TG 18:1_36:3

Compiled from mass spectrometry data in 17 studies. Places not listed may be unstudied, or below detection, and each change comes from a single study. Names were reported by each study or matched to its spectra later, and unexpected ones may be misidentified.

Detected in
- blood plasma (Homo sapiens): 4 studies
- liver (Mus musculus): 2 studies
- blood serum (Bos taurus): 1 study
- melanoma xenograft tumor (Homo sapiens with Mus musculus): 1 study
- blood serum (Homo sapiens): 1 study
- umbilical cord blood plasma (Homo sapiens): 1 study
- MCF-7 cells (Homo sapiens): 1 study
- T-47D cells (Homo sapiens): 1 study
- feces (Homo sapiens): 1 study
- A549 cells (Homo sapiens): 1 study
- T3M4 cells (Homo sapiens): 1 study
- bone marrow-derived macrophages (Mus musculus): 1 study
- liver tumor (Mus musculus): 1 study
- blood plasma (Mus musculus): 1 study
- liver (Rattus norvegicus): 1 study

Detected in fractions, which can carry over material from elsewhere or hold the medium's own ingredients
- SH-SY5Y cells, endolysosomes (Homo sapiens): 1 study

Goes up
- long-chain triglyceride ketogenic diet vs control diet [plasma of mice bearing A375 human melanoma xenografts]: 1.7× (n=11)
- LCT-MCT ketogenic diet vs control diet [plasma of mice bearing A375 human melanoma xenografts]: 1.5× (n=10)
- long-chain triglyceride ketogenic diet vs control diet [plasma of mice bearing WM3000 human melanoma xenografts]: 1.8× (n=12)
- LCT-MCT ketogenic diet vs control diet [plasma of mice bearing WM3000 human melanoma xenografts]: 1.8× (n=12)
- long-chain triglyceride ketogenic diet vs control diet [plasma of mice bearing WM47 human melanoma xenografts]: 1.7× (n=7)
- acetylated LDL preload vs untreated [bone marrow-derived macrophages from male C57BL/6J mice]: 35× (n=4)
- TLR3 ligand (48 h) vs untreated [bone marrow-derived macrophages from male C57BL/6J mice]: 24× (n=4)
- TLR4 ligand (48 h) vs untreated [bone marrow-derived macrophages from male C57BL/6J mice]: 48× (n=4)
- TLR7 ligand (48 h) vs untreated [bone marrow-derived macrophages from male C57BL/6J mice]: 2.4× (n=4); this study has 6 more such comparisons
- TLR3 ligand (24 h) vs untreated [bone marrow-derived macrophages differentiated in culture from C57BL/6J mice]: 4× (n=4)
- TLR4 ligand (24 h) vs untreated [bone marrow-derived macrophages differentiated in culture from C57BL/6J mice]: 2.6× (n=4)
- TLR2 ligand (48 h) vs untreated [bone marrow-derived macrophages differentiated in culture from C57BL/6J mice]: 1.5× (n=4)
- TLR3 ligand (48 h) vs untreated [bone marrow-derived macrophages differentiated in culture from C57BL/6J mice]: 19× (n=4); this study has 3 more such comparisons
- TLR2 ligand (48 h) vs untreated, wild type [bone marrow-derived macrophages from C57BL/6J mice]: 2.1× (n=4)
- TLR3 ligand (48 h) vs untreated, wild type [bone marrow-derived macrophages from C57BL/6J mice]: 11× (n=3)
- TLR4 ligand (48 h) vs untreated, wild type [bone marrow-derived macrophages from C57BL/6J mice]: 10× (n=4)
- TLR2 ligand (48 h) vs untreated, TRIF knockout [bone marrow-derived macrophages from C57BL/6J mice]: 1.9× (n=4)
- TLR4 ligand (48 h) vs untreated, TRIF knockout [bone marrow-derived macrophages from C57BL/6J mice]: 4.6× (n=3)
- TLR2 ligand (48 h) vs untreated [bone marrow-derived macrophages from C57BL/6J mice]: 1.9× (n=4)
- TLR3 ligand (48 h) vs untreated [bone marrow-derived macrophages from C57BL/6J mice]: 28× (n=4)
- TLR4 ligand (48 h) vs untreated [bone marrow-derived macrophages from C57BL/6J mice]: 11× (n=4)
- TLR7 ligand (48 h) vs untreated [bone marrow-derived macrophages from C57BL/6J mice]: 5.8× (n=4); this study has 2 more such comparisons
- interferon-gamma vs untreated [bone marrow-derived macrophages from C57BL/6J mice, wild-type]: 2.4× (n=4)
- TLR3 ligand vs untreated [bone marrow-derived macrophages from C57BL/6J mice, wild-type]: 8.3× (n=4)
- TLR4 ligand vs untreated [bone marrow-derived macrophages from C57BL/6J mice, wild-type]: 2.5× (n=4)
- TLR4 ligand plus interferon-gamma vs untreated [bone marrow-derived macrophages from C57BL/6J mice, wild-type]: 12× (n=4); this study has 2 more such comparisons
- high fat diet vs control diet, both PBS injected [liver of adult male C57BL/6N mice]: 4.9× (n=4)
- giredestrant (7 days) vs DMSO [human MCF-7 breast cancer cells]: 2.2× (n=4)
- giredestrant (1 nM, 7 days) vs DMSO [human MCF-7 breast cancer cells]: 1.8× (n=4)
- palbociclib (200 nM, 7 days) vs DMSO [human MCF-7 breast cancer cells]: 2× (n=4)
- giredestrant plus palbociclib (7 days) vs DMSO [human MCF-7 breast cancer cells]: 4.8× (n=4)
- LCT-MCT ketogenic diet vs control diet [A375 human melanoma xenograft tumors in mice]: 1.5× (n=10)